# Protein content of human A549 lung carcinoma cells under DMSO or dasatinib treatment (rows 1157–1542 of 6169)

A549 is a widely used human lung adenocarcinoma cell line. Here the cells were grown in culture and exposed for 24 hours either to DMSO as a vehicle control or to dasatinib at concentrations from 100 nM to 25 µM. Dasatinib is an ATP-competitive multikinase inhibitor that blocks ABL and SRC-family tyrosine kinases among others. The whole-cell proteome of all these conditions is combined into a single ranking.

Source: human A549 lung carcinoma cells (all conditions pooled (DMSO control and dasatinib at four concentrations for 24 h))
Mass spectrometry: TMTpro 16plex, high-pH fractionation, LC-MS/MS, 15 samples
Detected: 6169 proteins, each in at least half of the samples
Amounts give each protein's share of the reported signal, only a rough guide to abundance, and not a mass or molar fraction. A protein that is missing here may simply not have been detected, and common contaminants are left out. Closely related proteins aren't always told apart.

Rank	Gene name	Description	Abundance (%)
1157	RAB18	Ras-related protein Rab-18	0.018
1158	TXNL1	Thioredoxin-like protein 1	0.018
1159	UTP20	Small subunit processome component 20 homolog	0.018
1160	PSMD10	26S proteasome non-ATPase regulatory subunit 10	0.018
1161	SLC25A11	Mitochondrial 2-oxoglutarate/malate carrier protein	0.018
1162	UTP14A	U3 small nucleolar RNA-associated protein 14 homolog A	0.018
1163	C19orf53	Leydig cell tumor 10 kDa protein homolog	0.018
1164	UQCRFS1/UQCRFS1P1	Cytochrome b-c1 complex subunit Rieske, mitochondrial	0.018
1165	APEH	Acylamino-acid-releasing enzyme	0.018
1166	UTRN	Utrophin	0.018
1167	PDHB	Pyruvate dehydrogenase E1 component subunit beta, mitochondrial	0.018
1168	TTC1	Tetratricopeptide repeat protein 1	0.018
1169	RHOA	Transforming protein RhoA	0.018
1170	WDR12	Ribosome biogenesis protein WDR12	0.018
1171	IGBP1	Immunoglobulin-binding protein 1	0.018
1172	HAT1	Histone acetyltransferase type B catalytic subunit	0.018
1173	TAF15	TATA-binding protein-associated factor 2N	0.018
1174	PPAN	Suppressor of SWI4 1 homolog	0.018
1175	ATL3	Atlastin-3	0.018
1176	QNG1	Queuosine 5'-phosphate N-glycosylase/hydrolase	0.018
1177	MBNL1/MBNL3	Muscleblind-like protein 1	0.018
1178	LSM14A	Protein LSM14 homolog A	0.018
1179	MRPS9	Small ribosomal subunit protein uS9m	0.018
1180	ETF1	Eukaryotic peptide chain release factor subunit 1	0.018
1181	SAP18	Histone deacetylase complex subunit SAP18	0.018
1182	SMAD3	Mothers against decapentaplegic homolog 3	0.018
1183	NDUFA4	Cytochrome c oxidase subunit NDUFA4	0.018
1184	PFKM	ATP-dependent 6-phosphofructokinase, muscle type	0.018
1185	RPS6KA3	Ribosomal protein S6 kinase alpha-3	0.018
1186	PPP3CA	Protein phosphatase 3 catalytic subunit alpha	0.018
1187	NAA50	N-alpha-acetyltransferase 50	0.018
1188	SMAP	Small acidic protein	0.017
1189	NOP58	Nucleolar protein 58	0.017
1190	RNF40	E3 ubiquitin-protein ligase BRE1B	0.017
1191	SMU1	WD40 repeat-containing protein SMU1	0.017
1192	DDX54	ATP-dependent RNA helicase DDX54	0.017
1193	FASTKD5	FAST kinase domain-containing protein 5, mitochondrial	0.017
1194	ARPC5	Actin-related protein 2/3 complex subunit 5	0.017
1195	CRK	Adapter molecule crk	0.017
1196	TIMM44	Mitochondrial import inner membrane translocase subunit TIM44	0.017
1197	CYFIP1	Cytoplasmic FMR1-interacting protein 1	0.017
1198	SNX6	Sorting nexin-6	0.017
1199	KPNA1	Importin subunit alpha-5	0.017
1200	USP10	Ubiquitin carboxyl-terminal hydrolase 10	0.017
1201	RBM42	RNA-binding protein 42	0.017
1202	HNRNPH3	Heterogeneous nuclear ribonucleoprotein H3	0.017
1203	RTRAF	RNA transcription, translation and transport factor protein	0.017
1204	MCU	Calcium uniporter protein, mitochondrial	0.017
1205	RPA1	Replication protein A 70 kDa DNA-binding subunit	0.017
1206	CDC73	Parafibromin	0.017
1207	SNRPA1	U2 small nuclear ribonucleoprotein A'	0.017
1208	ARL6IP1	ADP-ribosylation factor-like protein 6-interacting protein 1	0.017
1209	RAB35	Ras-related protein Rab-35	0.017
1210	MRPS27	Small ribosomal subunit protein mS27	0.017
1211	EIF4E	Eukaryotic translation initiation factor 4E	0.017
1212	DNMT1	DNA (cytosine-5)-methyltransferase 1	0.017
1213	WNK1	Serine/threonine-protein kinase WNK1	0.017
1214	ADAM10	Disintegrin and metalloproteinase domain-containing protein 10	0.017
1215	CCDC6	Coiled-coil domain-containing protein 6	0.017
1216	VAPB	Vesicle-associated membrane protein-associated protein B/C	0.017
1217	TACC2	Transforming acidic coiled-coil-containing protein 2	0.017
1218	BRIX1	Ribosome biogenesis protein BRX1 homolog	0.017
1219	MYH14	Myosin-14	0.017
1220	RBM25	RNA-binding protein 25	0.017
1221	IDH3G	Isocitrate dehydrogenase [NAD] subunit gamma, mitochondrial	0.017
1222	DHX29	ATP-dependent RNA helicase DHX29	0.017
1223	DPP9	Dipeptidyl peptidase 9	0.017
1224	FADS2	Acyl-CoA 6-desaturase	0.017
1225	ALYREF	THO complex subunit 4	0.017
1226	PCK2	Phosphoenolpyruvate carboxykinase [GTP], mitochondrial	0.017
1227	PSMB7	Proteasome subunit beta type-7	0.017
1228	DHX30	ATP-dependent RNA helicase DHX30	0.017
1229	ADI1	Acireductone dioxygenase	0.017
1230	ZNF638	Zinc finger protein 638	0.017
1231	NCAPH	Condensin complex subunit 2	0.017
1232	OGDH	2-oxoglutarate dehydrogenase complex component E1	0.017
1233	CSTF3	Cleavage stimulation factor subunit 3	0.017
1234	DBNL	Drebrin-like protein	0.017
1235	RPLP1	Large ribosomal subunit protein P1	0.017
1236	SNRPF	Small nuclear ribonucleoprotein F	0.017
1237	MTCH2	Mitochondrial carrier homolog 2	0.017
1238	HEXB	Beta-hexosaminidase subunit beta	0.017
1239	WDHD1	WD repeat and HMG-box DNA-binding protein 1	0.017
1240	EIF3G	Eukaryotic translation initiation factor 3 subunit G	0.017
1241	PLPBP	Pyridoxal phosphate homeostasis protein	0.017
1242	ZNF207	BUB3-interacting and GLEBS motif-containing protein ZNF207	0.017
1243	NAGK	N-acetyl-D-glucosamine kinase	0.017
1244	SGPL1	Sphingosine-1-phosphate lyase 1	0.017
1245	SEC62	Translocation protein SEC62	0.016
1246	ANKFY1	Rabankyrin-5	0.016
1247	PICALM	Phosphatidylinositol-binding clathrin assembly protein	0.016
1248	IK	Protein Red	0.016
1249	USP39	Ubiquitin carboxyl-terminal hydrolase 39	0.016
1250	VPS26A	Vacuolar protein sorting-associated protein 26A	0.016
1251	NCKAP1	Nck-associated protein 1	0.016
1252	AP1G1	AP-1 complex subunit gamma-1	0.016
1253	ZMPSTE24	CAAX prenyl protease 1 homolog	0.016
1254	STOM	Stomatin	0.016
1255	RIF1	Telomere-associated protein RIF1	0.016
1256	NAXE	NAD(P)H-hydrate epimerase	0.016
1257	TIMM23	Mitochondrial import inner membrane translocase subunit Tim23	0.016
1258	PHPT1	14 kDa phosphohistidine phosphatase	0.016
1259	RBM12	RNA-binding protein 12	0.016
1260	TNPO3	Transportin-3	0.016
1261	NDUFB4	NADH dehydrogenase [ubiquinone] 1 beta subcomplex subunit 4	0.016
1262	MYG1	MYG1 exonuclease	0.016
1263	SART1	U4/U6.U5 tri-snRNP-associated protein 1	0.016
1264	XPNPEP1	Xaa-Pro aminopeptidase 1	0.016
1265	CUL3	Cullin-3	0.016
1266	XPO7	Exportin-7	0.016
1267	PRKACA	cAMP-dependent protein kinase catalytic subunit alpha	0.016
1268	ECI1	Enoyl-CoA delta isomerase 1, mitochondrial	0.016
1269	SRSF5	Serine/arginine-rich splicing factor 5	0.016
1270	EIF2AK2	Interferon-induced, double-stranded RNA-activated protein kinase	0.016
1271	FDPS	Farnesyl pyrophosphate synthase	0.016
1272	ATAD3A	ATPase family AAA domain-containing protein 3A	0.016
1273	HLTF	Helicase-like transcription factor	0.016
1274	HINT2	Adenosine 5'-monophosphoramidase HINT2	0.016
1275	SF3A3	Splicing factor 3A subunit 3	0.016
1276	ELOC	Elongin-C	0.016
1277	SRSF10	Serine/arginine-rich splicing factor 10	0.016
1278	GNAI3	Guanine nucleotide-binding protein G(i) subunit alpha-3	0.016
1279	NOP16	Nucleolar protein 16	0.016
1280	RPS25	Small ribosomal subunit protein eS25	0.016
1281	NUP155	Nuclear pore complex protein Nup155	0.016
1282	PRPF4	U4/U6 small nuclear ribonucleoprotein Prp4	0.016
1283	CAB39	Calcium-binding protein 39	0.016
1284	APRT	Adenine phosphoribosyltransferase	0.016
1285	DNAJC2	DnaJ homolog subfamily C member 2	0.016
1286	NUP88	Nuclear pore complex protein Nup88	0.016
1287	GNB1	Guanine nucleotide-binding protein G(I)/G(S)/G(T) subunit beta-1	0.016
1288	RFC2	Replication factor C subunit 2	0.016
1289	HMGB2	High mobility group protein B2	0.016
1290	CTNNBL1	Beta-catenin-like protein 1	0.016
1291	TXNDC17	Thioredoxin domain-containing protein 17	0.016
1292	AK1	Adenylate kinase isoenzyme 1	0.016
1293	SPTLC1	Serine palmitoyltransferase 1	0.016
1294	KIF21A	Kinesin-like protein KIF21A	0.016
1295	CYP24A1	1,25-dihydroxyvitamin D(3) 24-hydroxylase, mitochondrial	0.016
1296	DRG1	Developmentally-regulated GTP-binding protein 1	0.016
1297	MRTO4	mRNA turnover protein 4 homolog	0.016
1298	CCDC47	PAT complex subunit CCDC47	0.016
1299	MTDH	Protein LYRIC	0.016
1300	KLC2	Kinesin light chain 2	0.016
1301	CYB5B	Cytochrome b5 type B	0.016
1302	ESYT2	Extended synaptotagmin-2	0.015
1303	DNAJC8	DnaJ homolog subfamily C member 8	0.015
1304	UCHL5	Ubiquitin carboxyl-terminal hydrolase isozyme L5	0.015
1305	LIMS1	LIM and senescent cell antigen-like-containing domain protein 1	0.015
1306	ARL1	ADP-ribosylation factor-like protein 1	0.015
1307	EFL1	Elongation factor-like GTPase 1	0.015
1308	TIGAR	Fructose-2,6-bisphosphatase TIGAR	0.015
1309	CD2AP	CD2-associated protein	0.015
1310	RFC4	Replication factor C subunit 4	0.015
1311	PUS7	Pseudouridylate synthase 7 homolog	0.015
1312	RPA2	Replication protein A 32 kDa subunit	0.015
1313	STUB1	E3 ubiquitin-protein ligase CHIP	0.015
1314	SRP9	Signal recognition particle 9 kDa protein	0.015
1315	EFHD2	EF-hand domain-containing protein D2	0.015
1316	KIF2A	Kinesin-like protein KIF2A	0.015
1317	OSBP	Oxysterol-binding protein 1	0.015
1318	UTP15	U3 small nucleolar RNA-associated protein 15 homolog	0.015
1319	UFC1	Ubiquitin-fold modifier-conjugating enzyme 1	0.015
1320	MYO18A	Unconventional myosin-XVIIIa	0.015
1321	HMOX2	Heme oxygenase 2	0.015
1322	SF3A1	Splicing factor 3A subunit 1	0.015
1323	TMX1	Thioredoxin-related transmembrane protein 1	0.015
1324	CDC42	Cell division control protein 42 homolog	0.015
1325	CDC123	Translation initiation factor eIF2 assembly protein	0.015
1326	HADH	Hydroxyacyl-coenzyme A dehydrogenase, mitochondrial	0.015
1327	SCFD1	Sec1 family domain-containing protein 1	0.015
1328	AFG3L2	Mitochondrial inner membrane m-AAA protease component AFG3L2	0.015
1329	NUP107	Nuclear pore complex protein Nup107	0.015
1330	MRPL15	Large ribosomal subunit protein uL15m	0.015
1331	DPYSL3	Dihydropyrimidinase-related protein 3	0.015
1332	RCC1	Regulator of chromosome condensation	0.015
1333	UBE2K	Ubiquitin-conjugating enzyme E2 K	0.015
1334	SRI	Sorcin	0.015
1335	COX7A2L	Cytochrome c oxidase subunit 7A2-like, mitochondrial	0.015
1336	DDX42	ATP-dependent RNA helicase DDX42	0.015
1337	TBRG4	FAST kinase domain-containing protein 4	0.015
1338	CNOT1	CCR4-NOT transcription complex subunit 1	0.015
1339	AUP1	Lipid droplet-regulating VLDL assembly factor AUP1	0.015
1340	NUP62	Nuclear pore glycoprotein p62	0.015
1341	PRKAR2A	cAMP-dependent protein kinase type II-alpha regulatory subunit	0.015
1342	MRPL39	Large ribosomal subunit protein mL39	0.015
1343	PUS1	Pseudouridylate synthase 1 homolog	0.015
1344	PIR	Pirin	0.015
1345	CDV3	Protein CDV3 homolog	0.015
1346	TMCO1	Calcium load-activated calcium channel	0.015
1347	IWS1	Protein IWS1 homolog	0.015
1348	PFN2	Profilin-2	0.015
1349	GOPC	Golgi-associated PDZ and coiled-coil motif-containing protein	0.015
1350	PSME1	Proteasome activator complex subunit 1	0.015
1351	PPAT	Amidophosphoribosyltransferase	0.015
1352	PSMD9	26S proteasome non-ATPase regulatory subunit 9	0.015
1353	PWP1	Periodic tryptophan protein 1 homolog	0.015
1354	ACADM	Medium-chain specific acyl-CoA dehydrogenase, mitochondrial	0.015
1355	PDAP1	28 kDa heat- and acid-stable phosphoprotein	0.015
1356	ATP1B1	Sodium/potassium-transporting ATPase subunit beta-1	0.015
1357	ERLIN2	Erlin-2	0.015
1358	UBE2Z	Ubiquitin-conjugating enzyme E2 Z	0.015
1359	ABCD3	ATP-binding cassette sub-family D member 3	0.015
1360	HSDL2	Hydroxysteroid dehydrogenase-like protein 2	0.015
1361	AGK	Acylglycerol kinase, mitochondrial	0.015
1362	GALM	Galactose mutarotase	0.015
1363	HIP1	Huntingtin-interacting protein 1	0.015
1364	NRCAM	Neuronal cell adhesion molecule	0.015
1365	HPGD	15-hydroxyprostaglandin dehydrogenase [NAD(+)]	0.015
1366	DYNLL1	Dynein light chain 1, cytoplasmic	0.015
1367	PDLIM7	PDZ and LIM domain protein 7	0.015
1368	KDM3B	Lysine-specific demethylase 3B	0.015
1369	SMARCA1	SWI/SNF-related matrix-associated actin-dependent regulator of chromatin subfamily A member 1	0.015
1370	NIPSNAP2	Protein NipSnap homolog 2	0.015
1371	DSG2	Desmoglein-2	0.015
1372	RDH11	Retinol dehydrogenase 11	0.015
1373	PTPA	Serine/threonine-protein phosphatase 2A activator	0.015
1374	VPS4B	Vacuolar protein sorting-associated protein 4B	0.014
1375	GOLM1	Golgi membrane protein 1	0.014
1376	CALCOCO2	Calcium-binding and coiled-coil domain-containing protein 2	0.014
1377	CNN2	Calponin-2	0.014
1378	NKRF	NF-kappa-B-repressing factor	0.014
1379	EIF3J	Eukaryotic translation initiation factor 3 subunit J	0.014
1380	GPC1	Glypican-1	0.014
1381	TIAL1	Nucleolysin TIAR	0.014
1382	EXOSC10	Exosome complex component 10	0.014
1383	SPECC1	Cytospin-B	0.014
1384	ATXN10	Ataxin-10	0.014
1385	IMPA1	Inositol monophosphatase 1	0.014
1386	SRSF4	Serine/arginine-rich splicing factor 4	0.014
1387	LAMC1	Laminin subunit gamma-1	0.014
1388	EIF6	Eukaryotic translation initiation factor 6	0.014
1389	TRIP12	E3 ubiquitin-protein ligase TRIP12	0.014
1390	CBX3	Chromobox protein homolog 3	0.014
1391	NUP160	Nuclear pore complex protein Nup160	0.014
1392	GGCT	Gamma-glutamylcyclotransferase	0.014
1393	AP1M1	AP-1 complex subunit mu-1	0.014
1394	DYNC1LI2	Cytoplasmic dynein 1 light intermediate chain 2	0.014
1395	NAA10	N-alpha-acetyltransferase 10	0.014
1396	NOL6	Nucleolar protein 6	0.014
1397	HNRNPLL	Heterogeneous nuclear ribonucleoprotein L-like	0.014
1398	UBE2G1	Ubiquitin-conjugating enzyme E2 G1	0.014
1399	SEC23B	Protein transport protein Sec23B	0.014
1400	RRP8	Ribosomal RNA-processing protein 8	0.014
1401	RCN2	Reticulocalbin-2	0.014
1402	AK3	GTP:AMP phosphotransferase AK3, mitochondrial	0.014
1403	ACAT2	Acetyl-CoA acetyltransferase, cytosolic	0.014
1404	ABCC2	ATP-binding cassette sub-family C member 2	0.014
1405	PPM1B	Protein phosphatase 1B	0.014
1406	SEPTIN10	Septin-10	0.014
1407	ILVBL	2-hydroxyacyl-CoA lyase 2	0.014
1408	BRF1	Transcription factor IIIB 90 kDa subunit	0.014
1409	IDI1	Isopentenyl-diphosphate Delta-isomerase 1	0.014
1410	POLR1C	DNA-directed RNA polymerases I and III subunit RPAC1	0.014
1411	MRE11	Double-strand break repair protein MRE11	0.014
1412	DECR1	2,4-dienoyl-CoA reductase [(3E)-enoyl-CoA-producing], mitochondrial	0.014
1413	SLC2A1	Solute carrier family 2, facilitated glucose transporter member 1	0.014
1414	IKBIP	Inhibitor of nuclear factor kappa-B kinase-interacting protein	0.014
1415	MTHFS	5-formyltetrahydrofolate cyclo-ligase	0.014
1416	UTP4	U3 small nucleolar RNA-associated protein 4 homolog	0.014
1417	PHF5A	PHD finger-like domain-containing protein 5A	0.014
1418	ZNF326	DBIRD complex subunit ZNF326	0.014
1419	SLC4A1AP	Kanadaptin	0.014
1420	ERC1	ELKS/Rab6-interacting/CAST family member 1	0.014
1421	CTR9	RNA polymerase-associated protein CTR9 homolog	0.014
1422	GRSF1	G-rich sequence factor 1	0.014
1423	FAHD2A/FAHD2B	Oxaloacetate tautomerase FAHD2A, mitochondrial	0.014
1424	CUL1	Cullin-1	0.014
1425	ERH	Enhancer of rudimentary homolog	0.014
1426	RBM47	RNA-binding protein 47	0.014
1427	ADSL	Adenylosuccinate lyase	0.014
1428	SORD	Sorbitol dehydrogenase	0.013
1429	HEBP1	Heme-binding protein 1	0.013
1430	ATL2	Atlastin-2	0.013
1431	CAMK2D	Calcium/calmodulin-dependent protein kinase type II subunit delta	0.013
1432	PRMT3	Protein arginine N-methyltransferase 3	0.013
1433	PPP2R5D	Serine/threonine-protein phosphatase 2A 56 kDa regulatory subunit delta isoform	0.013
1434	ANP32E	Acidic leucine-rich nuclear phosphoprotein 32 family member E	0.013
1435	LEMD2	LEM domain-containing protein 2	0.013
1436	GET3	ATPase GET3	0.013
1437	CSTB	Cystatin-B	0.013
1438	SLC25A24	Mitochondrial adenyl nucleotide antiporter SLC25A24	0.013
1439	MT2A/MT1G	Metallothionein-2	0.013
1440	LYPLA1	Acyl-protein thioesterase 1	0.013
1441	SCAMP3	Secretory carrier-associated membrane protein 3	0.013
1442	NOP14	Nucleolar protein 14	0.013
1443	INA	Alpha-internexin	0.013
1444	ALDH16A1	Aldehyde dehydrogenase family 16 member A1	0.013
1445	KIF23	Kinesin-like protein KIF23	0.013
1446	GPRC5A	Retinoic acid-induced protein 3	0.013
1447	CNN3	Calponin-3	0.013
1448	ELOB	Elongin-B	0.013
1449	MRPS34	Small ribosomal subunit protein mS34	0.013
1450	NR0B1	Nuclear receptor subfamily 0 group B member 1	0.013
1451	CTSB	Cathepsin B	0.013
1452	NCBP1	Nuclear cap-binding protein subunit 1	0.013
1453	ERO1A	ERO1-like protein alpha	0.013
1454	EMC7	Endoplasmic reticulum membrane protein complex subunit 7	0.013
1455	LYPLAL1	Lysophospholipase-like protein 1	0.013
1456	NNT	NAD(P) transhydrogenase, mitochondrial	0.013
1457	ABR	Active breakpoint cluster region-related protein	0.013
1458	POLR2A	DNA-directed RNA polymerase II subunit RPB1	0.013
1459	PNO1	RNA-binding protein PNO1	0.013
1460	DST	Dystonin	0.013
1461	ALDH9A1	4-trimethylaminobutyraldehyde dehydrogenase	0.013
1462	FKBP15	FK506-binding protein 15	0.013
1463	CAPZA2	F-actin-capping protein subunit alpha-2	0.013
1464	MMS19	MMS19 nucleotide excision repair protein homolog	0.013
1465	SNX3	Sorting nexin-3	0.013
1466	GTF2E1	General transcription factor IIE subunit 1	0.013
1467	LRRFIP1	Leucine-rich repeat flightless-interacting protein 1	0.013
1468	DHRS4	Dehydrogenase/reductase SDR family member 4	0.013
1469	MRPL45	Large ribosomal subunit protein mL45	0.013
1470	CHERP	Calcium homeostasis endoplasmic reticulum protein	0.013
1471	PAK4	Serine/threonine-protein kinase PAK 4	0.013
1472	TUBB2A/TUBB2B	Tubulin beta-2A chain	0.013
1473	KIFC3	Kinesin-like protein KIFC3	0.013
1474	NAA25	N-alpha-acetyltransferase 25, NatB auxiliary subunit	0.013
1475	MTA1	Metastasis-associated protein MTA1	0.013
1476	MCCC2	Methylcrotonoyl-CoA carboxylase beta chain, mitochondrial	0.013
1477	MPST	3-mercaptopyruvate sulfurtransferase	0.013
1478	KPNA6	Importin subunit alpha-7	0.013
1479	MRPL38	Large ribosomal subunit protein mL38	0.013
1480	SNRPD1	Small nuclear ribonucleoprotein Sm D1	0.013
1481	C8orf33	UPF0488 protein C8orf33	0.013
1482	GRPEL1	GrpE protein homolog 1, mitochondrial	0.013
1483	USP8	Ubiquitin carboxyl-terminal hydrolase 8	0.013
1484	ITGA6	Integrin alpha-6	0.013
1485	GTF3C2	General transcription factor 3C polypeptide 2	0.013
1486	NUTF2	Nuclear transport factor 2	0.013
1487	NAE1	NEDD8-activating enzyme E1 regulatory subunit	0.013
1488	NEMF	Ribosome quality control complex subunit NEMF	0.013
1489	PMPCB	Mitochondrial-processing peptidase subunit beta	0.013
1490	PSMB4	Proteasome subunit beta type-4	0.013
1491	SAFB2	Scaffold attachment factor B2	0.013
1492	BYSL	Bystin	0.013
1493	FAH	Fumarylacetoacetase	0.013
1494	ERLIN1	Erlin-1	0.013
1495	TSNAX	Translin-associated protein X	0.013
1496	TBL1XR1	F-box-like/WD repeat-containing protein TBL1XR1	0.013
1497	ESF1	ESF1 homolog	0.013
1498	MRPS22	Small ribosomal subunit protein mS22	0.013
1499	BMS1	Ribosome biogenesis protein BMS1 homolog	0.013
1500	GIGYF2	GRB10-interacting GYF protein 2	0.013
1501	CAPG	Macrophage-capping protein	0.013
1502	TMED9	Transmembrane emp24 domain-containing protein 9	0.013
1503	UBFD1	Ubiquitin domain-containing protein UBFD1	0.013
1504	WASHC2C	WASH complex subunit 2C	0.013
1505	PAWR	PRKC apoptosis WT1 regulator protein	0.013
1506	PRPF3	U4/U6 small nuclear ribonucleoprotein Prp3	0.013
1507	TAX1BP1	Tax1-binding protein 1	0.013
1508	NOC3L	Nucleolar complex protein 3 homolog	0.013
1509	GTF2E2	Transcription initiation factor IIE subunit beta	0.013
1510	SCLT1	Sodium channel and clathrin linker 1	0.012
1511	NDUFB9	NADH dehydrogenase [ubiquinone] 1 beta subcomplex subunit 9	0.012
1512	PTCD3	Small ribosomal subunit protein mS39	0.012
1513	DNAAF5	Dynein axonemal assembly factor 5	0.012
1514	ATP5IF1	ATPase inhibitor, mitochondrial	0.012
1515	COPS5	COP9 signalosome complex subunit 5	0.012
1516	DOCK5	Dedicator of cytokinesis protein 5	0.012
1517	SUCLG2	Succinate--CoA ligase [GDP-forming] subunit beta, mitochondrial	0.012
1518	CRKL	Crk-like protein	0.012
1519	PSMD14	26S proteasome non-ATPase regulatory subunit 14	0.012
1520	SON	Protein SON	0.012
1521	COPS3	COP9 signalosome complex subunit 3	0.012
1522	GAA	Lysosomal alpha-glucosidase	0.012
1523	SH2D4A	SH2 domain-containing protein 4A	0.012
1524	ZW10	Centromere/kinetochore protein zw10 homolog	0.012
1525	TP53BP1	TP53-binding protein 1	0.012
1526	OAS3	2'-5'-oligoadenylate synthase 3	0.012
1527	IST1	IST1 homolog	0.012
1528	SIN3A	Paired amphipathic helix protein Sin3a	0.012
1529	ECD	Protein ecdysoneless homolog	0.012
1530	UCK2	Uridine-cytidine kinase 2	0.012
1531	NIF3L1	NIF3-like protein 1	0.012
1532	FHL1	Four and a half LIM domains protein 1	0.012
1533	LIG1	DNA ligase 1	0.012
1534	NFS1	Cysteine desulfurase	0.012
1535	GNPNAT1	Glucosamine 6-phosphate N-acetyltransferase	0.012
1536	PPME1	Protein phosphatase methylesterase 1	0.012
1537	GIT1	ARF GTPase-activating protein GIT1	0.012
1538	DNAJA3	DnaJ homolog subfamily A member 3, mitochondrial	0.012
1539	NNMT	Nicotinamide N-methyltransferase	0.012
1540	YBX1	Y-box-binding protein 1	0.012
1541	BAG2	BAG family molecular chaperone regulator 2	0.012
1542	SKP1	S-phase kinase-associated protein 1	0.012